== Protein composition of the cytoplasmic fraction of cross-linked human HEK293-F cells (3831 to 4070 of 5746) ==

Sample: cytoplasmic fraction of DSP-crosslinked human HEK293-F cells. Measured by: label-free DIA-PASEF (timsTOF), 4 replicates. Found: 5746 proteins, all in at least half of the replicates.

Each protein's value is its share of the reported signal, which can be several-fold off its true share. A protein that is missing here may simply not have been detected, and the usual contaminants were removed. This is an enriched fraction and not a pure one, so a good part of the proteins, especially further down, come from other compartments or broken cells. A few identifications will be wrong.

rank	gene	protein	share (ppm)	usual location
3831	PPP1R3D	Protein phosphatase 1 regulatory subunit 3D	19	
3832	ALG6	Dolichyl pyrophosphate Man9GlcNAc2 alpha-1,3-glucosyltransferase	19	endoplasmic reticulum
3833	DAD1	Dolichyl-diphosphooligosaccharide--protein glycosyltransferase subunit DAD1	19	endoplasmic reticulum
3834	PRMT9	Protein arginine N-methyltransferase 9	19	cytoplasm
3835	TRAPPC2/TRAPPC2B	Trafficking protein particle complex subunit 2	19	cytoplasm and perinuclear region
3836	COL4A2	Collagen alpha-2(IV) chain	19	secreted and extracellular space
3837	FBXO30	F-box only protein 30	19	
3838	ERLIN1	Erlin-1	19	endoplasmic reticulum
3839	ANKRD52	Serine/threonine-protein phosphatase 6 regulatory ankyrin repeat subunit C	19	
3840	SIRT1	NAD-dependent protein deacetylase sirtuin-1	19	nucleus and pml body
3841	WASH3P/WASH2P	Putative WAS protein family homolog 3	19	early endosome and early endosome membrane
3842	TRAFD1	TRAF-type zinc finger domain-containing protein 1	19	
3843	ASB6	Ankyrin repeat and SOCS box protein 6	19	cytoplasm
3844	PARVB	Beta-parvin	19	cell junction and focal adhesion
3845	CDK12	Cyclin-dependent kinase 12	19	nucleus
3846	DGKE	Diacylglycerol kinase epsilon	19	membrane and cytoplasm
3847	MRPL27	Large ribosomal subunit protein bL27m	19	mitochondrion
3848	WRAP53	Telomerase Cajal body protein 1	19	nucleus and cajal body
3849	TGFBRAP1	Transforming growth factor-beta receptor-associated protein 1	19	cytoplasm and early endosome
3850	SNTB2	Beta-2-syntrophin	19	membrane and cytoplasmic vesicle
3851	ZFTRAF1	Zinc finger TRAF-type-containing protein 1	19	cytoplasm and perinuclear region
3852	TOPBP1	DNA topoisomerase 2-binding protein 1	19	nucleus and chromosome
3853	ITGAV	Integrin alpha-V	19	cell membrane and cell junction
3854	FOCAD	Focadhesin	19	cell junction and focal adhesion
3855	BTD	Biotinidase	19	secreted and extracellular space
3856	SYNRG	Synergin gamma	19	cytoplasm and Golgi
3857	CAPG	Macrophage-capping protein	19	nucleus and cytoplasm
3858	LDLR	Low-density lipoprotein receptor	19	cell membrane and membrane
3859	PPM1E	Protein phosphatase 1E	19	nucleus and cytoplasm
3860	EMC8	ER membrane protein complex subunit 8	19	endoplasmic reticulum
3861	FAM118B	Protein FAM118B	19	nucleus and cajal body
3862	RAI14	Ankycorbin	19	cytoplasm and cytoskeleton
3863	DDB2	DNA damage-binding protein 2	19	nucleus and chromosome
3864	KEAP1	Kelch-like ECH-associated protein 1	19	cytoplasm and nucleus
3865	CDC25C	M-phase inducer phosphatase 3	19	nucleus
3866	VPS26C	Vacuolar protein sorting-associated protein 26C	19	endosome
3867	KIFAP3	Kinesin-associated protein 3	19	
3868	DYRK1A	Dual specificity tyrosine-phosphorylation-regulated kinase 1A	19	
3869	CYP20A1	Cytochrome P450 20A1	19	membrane
3870	SAFB2	Scaffold attachment factor B2	19	cytoplasm and nucleus
3871	TAF6L	TAF6-like RNA polymerase II p300/CBP-associated factor-associated factor 65 kDa subunit 6L	18	nucleus
3872	POLR1G	DNA-directed RNA polymerase I subunit RPA34	18	nucleus and nucleolus
3873	GSTCD	Glutathione S-transferase C-terminal domain-containing protein	18	cytoplasm
3874	WDR37	WD repeat-containing protein 37	18	cytoplasm and nucleus
3875	LRSAM1	E3 ubiquitin-protein ligase LRSAM1	18	cytoplasm
3876	INPP5F	Phosphatidylinositide phosphatase SAC2	18	membrane and clathrin-coated pit
3877	ITGB5	Integrin beta-5	18	cell membrane
3878	TJP1	Zona occludens protein 1	18	
3879	NBAS	NBAS subunit of NRZ tethering complex	18	cytoplasm and endoplasmic reticulum
3880	MYLK	Myosin light chain kinase, smooth muscle	18	cytoplasm and cell projection
3881	HIP1	Huntingtin-interacting protein 1	18	cytoplasm and nucleus
3882	NOL9	Polynucleotide 5'-hydroxyl-kinase NOL9	18	nucleus and nucleolus
3883	C3orf38	Uncharacterized protein C3orf38	18	
3884	BET1	BET1 homolog	18	endoplasmic reticulum and Golgi
3885	GGT7	Glutathione hydrolase 7	18	membrane
3886	LGALSL	Galectin-related protein	18	
3887	REEP6	Receptor expression-enhancing protein 6	18	endoplasmic reticulum and cytoplasmic vesicle
3888	DOCK6	Dedicator of cytokinesis protein 6	18	cytoplasm and perinuclear region
3889	IFT22	Intraflagellar transport protein 22 homolog	18	cell projection and cilium
3890	SIL1	Nucleotide exchange factor SIL1	18	endoplasmic reticulum
3891	BCL2L13	Bcl-2-like protein 13	18	mitochondrion and nucleus
3892	FAM177A1	Protein FAM177A1	18	
3893	RAD51	DNA repair protein RAD51 homolog 1	18	nucleus and cytoplasm
3894	TIMELESS	Protein timeless homolog	18	nucleus and chromosome
3895	SHC1	SHC-transforming protein 1	18	cytoplasm and cell junction
3896	NCAM1	Neural cell adhesion molecule 1	18	cell membrane and secreted
3897	REL	Proto-oncogene c-Rel	18	nucleus
3898	ARL8A	ADP-ribosylation factor-like protein 8A	18	late endosome membrane and lysosome
3899	USP28	Ubiquitin carboxyl-terminal hydrolase 28	18	nucleus and nucleoplasm
3900	TRAPPC6B	Trafficking protein particle complex subunit 6B	18	Golgi and endoplasmic reticulum
3901	TBL1XR1	F-box-like/WD repeat-containing protein TBL1XR1	18	nucleus
3902	PCM1	Pericentriolar material 1	18	
3903	PARP2	Poly [ADP-ribose] polymerase 2	18	nucleus and chromosome
3904	LRP1	Prolow-density lipoprotein receptor-related protein 1	18	cell membrane and membrane
3905	NTHL1	Endonuclease III-like protein 1	18	nucleus and mitochondrion
3906	OARD1	ADP-ribose glycohydrolase OARD1	18	nucleus and nucleoplasm
3907	POLE2	DNA polymerase epsilon subunit 2	18	nucleus
3908	DDX59	Probable ATP-dependent RNA helicase DDX59	18	cytoplasm and nucleus
3909	RPAP2	Putative RNA polymerase II subunit B1 CTD phosphatase RPAP2	18	cytoplasm and nucleus
3910	ESS2	Splicing factor ESS-2 homolog	18	nucleus
3911	AKAP9	A-kinase anchor protein 9	18	Golgi and cytoplasm
3912	PAK1IP1	p21-activated protein kinase-interacting protein 1	18	nucleus and nucleolus
3913	FBXL12	F-box/LRR-repeat protein 12	18	
3914	RBM22	Pre-mRNA-splicing factor RBM22	18	nucleus and cytoplasm
3915	COIL	Coilin	18	nucleus and cajal body
3916	NFXL1	NF-X1-type zinc finger protein NFXL1	18	membrane
3917	SP1	Transcription factor Sp1	18	nucleus and cytoplasm
3918	AKAP10	A-kinase anchor protein 10, mitochondrial	18	mitochondrion and membrane
3919	MTMR2	Phosphatidylinositol-3,5-bisphosphate 3-phosphatase MTMR2	18	cytoplasm and early endosome membrane
3920	IGF1R	Insulin-like growth factor 1 receptor	18	cell membrane
3921	POLR3G	DNA-directed RNA polymerase III subunit RPC7	18	nucleus and cytoplasm
3922	DAGLB	Diacylglycerol lipase-beta	18	cell membrane
3923	NRP1	Neuropilin-1	18	secreted and mitochondrion
3924	RALGAPB	Ral GTPase-activating protein subunit beta	18	
3925	CEP78	Centrosomal protein of 78 kDa	18	
3926	MAP1LC3B2/MAP1LC3B	Microtubule-associated protein 1 light chain 3 beta 2	18	cytoplasmic vesicle and autophagosome membrane
3927	RHOB	Rho-related GTP-binding protein RhoB	18	late endosome membrane and cell membrane
3928	JMY	Junction-mediating and -regulatory protein	18	nucleus and cytoplasmic vesicle
3929	NFKB1	Nuclear factor NF-kappa-B p105 subunit	18	cytoplasm and nucleus
3930	WDTC1	WD and tetratricopeptide repeats protein 1	18	
3931	WDSUB1	WD repeat, SAM and U-box domain-containing protein 1	18	
3932	ELAPOR2	Endosome/lysosome-associated apoptosis and autophagy regulator family member 2	18	cell membrane
3933	BAG5	BAG family molecular chaperone regulator 5	18	
3934	NME6	Nucleoside diphosphate kinase 6	18	
3935	PRORP	Mitochondrial ribonuclease P catalytic subunit	18	mitochondrion
3936	OPTN	Optineurin	18	cytoplasm and perinuclear region
3937	AMBRA1	Activating molecule in BECN1-regulated autophagy protein 1	18	endoplasmic reticulum and cytoplasm
3938	FAM98C	Protein FAM98C	18	
3939	TBC1D8B	TBC1 domain family member 8B	18	cytoplasm and cytosol
3940	FSTL1	Follistatin-related protein 1	18	secreted
3941	STXBP4	Syntaxin-binding protein 4	18	cytoplasm
3942	VPS36	Vacuolar protein-sorting-associated protein 36	18	cytoplasm and endosome
3943	BBS7	BBSome complex member BBS7	18	cell projection and cilium membrane
3944	FOXO3	Forkhead box protein O3	18	cytoplasm and cytosol
3945	MAP3K4	Mitogen-activated protein kinase kinase kinase 4	18	cytoplasm and perinuclear region
3946	RMDN1	Regulator of microtubule dynamics protein 1	18	cytoplasm and cytoskeleton
3947	IFT46	Intraflagellar transport protein 46 homolog	18	cytoplasm and cytoskeleton
3948	PIAS2	E3 SUMO-protein ligase PIAS2	18	nucleus and pml body
3949	RBM34	RNA-binding protein 34	18	nucleus and nucleolus
3950	ACAD8	Isobutyryl-CoA dehydrogenase, mitochondrial	18	mitochondrion
3951	TMEM205	Transmembrane protein 205	18	membrane
3952	MED1	Mediator of RNA polymerase II transcription subunit 1	18	nucleus
3953	ZNF622	Cytoplasmic 60S subunit biogenesis factor ZNF622	18	cytoplasm and nucleus
3954	CLIP1	CAP-Gly domain-containing linker protein 1	18	cytoplasm and cytoskeleton
3955	PRKAB2	5'-AMP-activated protein kinase subunit beta-2	18	
3956	NCR3LG1	Natural cytotoxicity triggering receptor 3 ligand 1	18	cell membrane
3957	LMAN2L	VIP36-like protein	18	endoplasmic reticulum and Golgi
3958	CCDC97	Coiled-coil domain-containing protein 97	18	nucleus
3959	HTATIP2	Protein HTATIP2	18	cytoplasm
3960	PKP2	Plakophilin-2	18	nucleus and cell junction
3961	ACIN1	Apoptotic chromatin condensation inducer in the nucleus	18	
3962	MRM3	rRNA methyltransferase 3, mitochondrial	18	mitochondrion
3963	RRAS2	Ras-related protein R-Ras2	18	cell membrane and Golgi
3964	NHERF2	Na(+)/H(+) exchange regulatory cofactor NHE-RF2	18	endomembrane system and nucleus
3965	BAZ1B	Tyrosine-protein kinase BAZ1B	17	nucleus
3966	KIAA2013	Uncharacterized protein KIAA2013	17	membrane
3967	AGO1	Protein argonaute-1	17	cytoplasm and p-body
3968	CEP43	Centrosomal protein 43	17	
3969	LSR	Lipolysis-stimulated lipoprotein receptor	17	cell membrane and cell junction
3970	PTPN13	Tyrosine-protein phosphatase non-receptor type 13	17	cytoplasm and cytoskeleton
3971	PLA2G15	Lysosomal phospholipase A and acyltransferase	17	lysosome and secreted
3972	PEX1	Peroxisomal ATPase PEX1	17	cytoplasm and cytosol
3973	DHRS1	Dehydrogenase/reductase SDR family member 1	17	endoplasmic reticulum
3974	ATE1	Arginyl-tRNA--protein transferase 1	17	
3975	ATP5MK	ATP synthase F(0) complex subunit k, mitochondrial	17	mitochondrion
3976	CHDH	Choline dehydrogenase, mitochondrial	17	mitochondrion
3977	SPEN	Msx2-interacting protein	17	nucleus
3978	RING1	E3 ubiquitin-protein ligase RING1	17	nucleus
3979	SIRT3	NAD-dependent protein deacetylase sirtuin-3, mitochondrial	17	mitochondrion
3980	SLC7A1	High affinity cationic amino acid transporter 1	17	cell membrane
3981	CROT	Peroxisomal carnitine O-octanoyltransferase	17	peroxisome
3982	IKBKG	NF-kappa-B essential modulator	17	cytoplasm and nucleus
3983	AMDHD2	N-acetylglucosamine-6-phosphate deacetylase	17	
3984	MGMT	Methylated-DNA--protein-cysteine methyltransferase	17	nucleus
3985	TYW3	tRNA wybutosine-synthesizing protein 3 homolog	17	
3986	CALCOCO2	Calcium-binding and coiled-coil domain-containing protein 2	17	cytoplasm and perinuclear region
3987	PXK	PX domain-containing protein kinase-like protein	17	cytoplasm and cell membrane
3988	AMOTL1	Angiomotin-like protein 1	17	cell junction and tight junction
3989	GINS1	DNA replication complex GINS protein PSF1	17	nucleus and chromosome
3990	MRPS14	Small ribosomal subunit protein uS14m	17	mitochondrion
3991	YTHDF1	YTH domain-containing family protein 1	17	cytoplasm and p-body
3992	ARHGAP10	Rho GTPase-activating protein 10	17	cytoplasm and perinuclear region
3993	INTS11	Integrator complex subunit 11	17	nucleus and cytoplasm
3994	GFM2	Ribosome-releasing factor 2, mitochondrial	17	mitochondrion
3995	CDC42BPA	Serine/threonine-protein kinase MRCK alpha	17	cytoplasm and cell projection
3996	ENPP1	Ectonucleotide pyrophosphatase/phosphodiesterase family member 1	17	cell membrane and basolateral cell membrane
3997	RAD21	Double-strand-break repair protein rad21 homolog	17	nucleus and chromosome
3998	RAD51C	DNA repair protein RAD51 homolog 3	17	nucleus and cytoplasm
3999	MARS2	Methionine--tRNA ligase, mitochondrial	17	mitochondrion
4000	FBXO44	F-box protein 44	17	
4001	CNOT11	CCR4-NOT transcription complex subunit 11	17	cytoplasm and nucleus
4002	RABL2B/RABL2A	Rab-like protein 2B	17	cytoplasm and cytoskeleton
4003	NDRG2	Protein NDRG2	17	cytoplasm and perinuclear region
4004	NACC1	Nucleus accumbens-associated protein 1	17	nucleus and cytoplasm
4005	GLCCI1	Glucocorticoid-induced transcript 1 protein	17	
4006	CTU1	Cytoplasmic tRNA 2-thiolation protein 1	17	cytoplasm
4007	CDS2	Phosphatidate cytidylyltransferase 2	17	endoplasmic reticulum
4008	GPALPP1	GPALPP motifs-containing protein 1	17	
4009	MAP2K7	Dual specificity mitogen-activated protein kinase kinase 7	17	nucleus and cytoplasm
4010	BCAR1	Breast cancer anti-estrogen resistance protein 1	17	cell junction and focal adhesion
4011	SLC25A12	Electrogenic aspartate/glutamate antiporter SLC25A12, mitochondrial	17	mitochondrion
4012	GUSB	Beta-glucuronidase	17	lysosome
4013	CDKN2AIP	CDKN2A-interacting protein	17	nucleus and nucleoplasm
4014	RRP1	Ribosomal RNA processing protein 1 homolog A	17	nucleus and nucleolus
4015	LCMT2	tRNA wybutosine-synthesizing protein 4	17	
4016	GTPBP8	GTP-binding protein 8	17	
4017	RAB3IP	Rab-3A-interacting protein	17	cytoplasm and nucleus
4018	MOSPD2	Motile sperm domain-containing protein 2	17	endoplasmic reticulum
4019	GLIPR2	Golgi-associated plant pathogenesis-related protein 1	17	Golgi
4020	ALG1	Chitobiosyldiphosphodolichol beta-mannosyltransferase	17	endoplasmic reticulum
4021	TRAF6	TNF receptor-associated factor 6	17	cytoplasm and cell cortex
4022	STK33	Serine/threonine-protein kinase 33	17	cytoplasm and cytoskeleton
4023	CYBC1	Cytochrome b-245 chaperone 1	17	endoplasmic reticulum
4024	BCAT1	Branched-chain-amino-acid aminotransferase, cytosolic	17	cytoplasm
4025	SIN3A	Paired amphipathic helix protein Sin3a	17	nucleus and nucleolus
4026	PARN	Poly(A)-specific ribonuclease PARN	17	nucleus and cytoplasm
4027	PYROXD1	Pyridine nucleotide-disulfide oxidoreductase domain-containing protein 1	17	nucleus and cytoplasm
4028	SNX30	Sorting nexin-30	17	early endosome membrane
4029	NUMB	Protein numb homolog	17	cell membrane and endosome membrane
4030	UTP18	U3 small nucleolar RNA-associated protein 18 homolog	17	nucleus and nucleolus
4031	MRC2	C-type mannose receptor 2	17	membrane
4032	CKAP2	Cytoskeleton-associated protein 2	17	cytoplasm and cytoskeleton
4033	SEPTIN10	Septin-10	17	cytoplasm and cytoskeleton
4034	MCL1	Induced myeloid leukemia cell differentiation protein Mcl-1	17	membrane and cytoplasm
4035	RPP40	Ribonuclease P protein subunit p40	17	nucleus and nucleolus
4036	HEMK2	Methyltransferase HEMK2	17	nucleus
4037	SLC25A22	Mitochondrial glutamate carrier 1	17	mitochondrion
4038	LONRF2	LON peptidase N-terminal domain and RING finger protein 2	17	
4039	LEMD2	LEM domain-containing protein 2	17	nucleus and cytoplasm
4040	CPSF7	Cleavage and polyadenylation specificity factor subunit 7	17	nucleus and cytoplasm
4041	TLN2	Talin-2	17	cytoplasm and cell junction
4042	DDX54	ATP-dependent RNA helicase DDX54	17	nucleus and nucleolus
4043	KRR1	KRR1 small subunit processome component homolog	17	nucleus and nucleolus
4044	NCAPH2	Condensin-2 complex subunit H2	17	nucleus and chromosome
4045	FADD	FAS-associated death domain protein	17	cytoplasm
4046	NDUFB3	NADH dehydrogenase [ubiquinone] 1 beta subcomplex subunit 3	17	mitochondrion
4047	ERH	Enhancer of rudimentary homolog	17	nucleus
4048	ZCCHC8	Zinc finger CCHC domain-containing protein 8	17	nucleus and nucleoplasm
4049	LPIN1	Phosphatidate phosphatase LPIN1	17	cytoplasm and cytosol
4050	LMNB2	Lamin-B2	17	nucleus
4051	EPDR1	Mammalian ependymin-related protein 1	17	lysosome and secreted
4052	ABT1	Activator of basal transcription 1	17	nucleus and nucleolus
4053	ALKBH4	Alpha-ketoglutarate-dependent dioxygenase alkB homolog 4	17	cytoplasm and nucleus
4054	TERF2	Telomeric repeat-binding factor 2	17	nucleus and chromosome
4055	GDPGP1	GDP-D-glucose phosphorylase 1	17	cytoplasm
4056	GNB4	Guanine nucleotide-binding protein subunit beta-4	17	
4057	MYADM	Myeloid-associated differentiation marker	17	membrane
4058	B3GAT3	Galactosylgalactosylxylosylprotein 3-beta-glucuronosyltransferase 3	17	Golgi
4059	CHD1	Chromodomain-helicase-DNA-binding protein 1	17	nucleus and cytoplasm
4060	MYO9B	Unconventional myosin-IXb	17	cytoplasm and cell cortex
4061	ASH2L	Set1/Ash2 histone methyltransferase complex subunit ASH2	16	nucleus
4062	ZFAND5	AN1-type zinc finger protein 5	16	cytoplasm
4063	HSPA12A	Heat shock 70 kDa protein 12A	16	cytoplasm and nucleus
4064	SMARCA1	SMARCA1 protein	16	
4065	STK10	Serine/threonine-protein kinase 10	16	cell membrane
4066	BPNT2	Golgi-resident adenosine 3',5'-bisphosphate 3'-phosphatase	16	Golgi
4067	FOXC1	Forkhead box protein C1	16	nucleus
4068	PALD1	Paladin	16	cytoplasm and cytosol
4069	FKBP15	FK506-binding protein 15	16	cytoplasm and cell projection
4070	CHN1	N-chimaerin	16	